# Annexin (ANXA11) in Sus scrofa

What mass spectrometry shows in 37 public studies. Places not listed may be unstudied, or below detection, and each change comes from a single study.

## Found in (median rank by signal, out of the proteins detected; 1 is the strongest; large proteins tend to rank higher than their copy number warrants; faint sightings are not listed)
• anterior pituitary cells	rank 120 of 6400 (1 study)
• peripheral blood mononuclear cells	rank 140 of 2800 (1 study)
• endometrium	rank 190 of 5100 (1 study)
• bladder urothelium	rank 73 of 490 (1 study)
• left atrium	rank 240 of 5200 (1 study)
• ileum	rank 190 of 3300 (1 study)
• right atrium	rank 260 of 5200 (1 study)
• right ventricle	rank 270 of 5000 (1 study)
• proximal colon	rank 230 of 3500 (1 study)
• pancreatic ductal organoids	rank 350 of 8300 (1 study)
• jejunum	rank 230 of 3500 (1 study)
• granulosa cells	rank 260 of 3700 (2 studies, 250 to 260)
• left ventricle	rank 300 of 5000 (1 study)
• lung	rank 260 of 2800 (2 studies, 190 to 320)
• airway leukocytes	rank 260 of 2400 (1 study)
• IPEC-J2 cells	rank 250 of 2000 (1 study)
• artery	rank 260 of 2100 (1 study)
• stomach pylorus	rank 330 of 3000 (1 study)
• cecum	rank 360 of 3500 (1 study)
• lung	rank 420 of 4200 (2 studies, 370 to 470)
• kidney	rank 380 of 3300 (1 study)
• lung upper lobe	rank 370 of 2900 (1 study)
• fermented sausage (Sus scrofa with Lactococcus lactis)	rank 310 of 1900 (1 study)
• lung lower lobe	rank 410 of 3200 (1 study)
• IPEC-J2 cells (Sus scrofa with Salmonella enterica)	rank 340 of 2100 (1 study)
• heart left ventricle	rank 390 of 2400 (2 studies, 310 to 460)
• jejunum (Sus scrofa domesticus with Porcine epidemic diarrhea virus)	rank 320 of 1300 (1 study)
• breast	rank 430 of 2200 (1 study)
• heart	rank 470 of 2400 (1 study)
• jejunum	rank 360 of 1300 (1 study)
• cerebral cortex	rank 740 of 4600 (1 study)
• skeletal muscle	rank 500 of 1900 (2 studies, 460 to 530)
• distal colon	rank 660 of 3200 (1 study)
• longissimus dorsi muscle	rank 840 of 5100 (1 study)
• stomach fundus	rank 590 of 2400 (1 study)
• pancreas	rank 1000 of 6500 (2 studies, 820 to 1300)
• caudate nucleus	rank 950 of 5100 (1 study)
• articular cartilage	rank 300 of 520 (1 study)
• duodenum	rank 830 of 3500 (1 study)
• blood plasma	rank 550 of 1000 (1 study)
• liver	rank 1100 of 3700 (2 studies, 890 to 1300)

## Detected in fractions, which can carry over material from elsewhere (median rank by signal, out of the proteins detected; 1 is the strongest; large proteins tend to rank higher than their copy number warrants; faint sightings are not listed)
• gastric parietal cells, stimulation-associated vesicles	rank 59 of 2400 (1 study)
• gastric parietal cells, tubulovesicles	rank 62 of 2400 (1 study)
• seminal plasma, extracellular vesicles	rank 73 of 1700 (3 studies, 52 to 170)
• breast, decellularized extracellular matrix	rank 180 of 1300 (1 study)
• artery, decellularized extracellular matrix	rank 330 of 2400 (1 study)
• stomach, decellularized extracellular matrix	rank 180 of 660 (1 study)
• liver, microsomes	rank 380 of 1600 (1 study)